**Serine/threonine-protein phosphatase (LOC106601579) in Salmo salar**

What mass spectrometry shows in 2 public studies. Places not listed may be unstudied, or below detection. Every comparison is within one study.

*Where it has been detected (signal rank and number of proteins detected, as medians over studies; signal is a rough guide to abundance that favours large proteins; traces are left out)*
• pituitary gland	#920 of 9400 (1 study)
• cerebellum	#1100 of 9300 (1 study)
• telencephalon	#1100 of 9700 (1 study)
• optic tectum	#1100 of 9400 (1 study)
• medulla oblongata	#1400 of 9100 (1 study)
• skin mucus	#460 of 860 (1 study)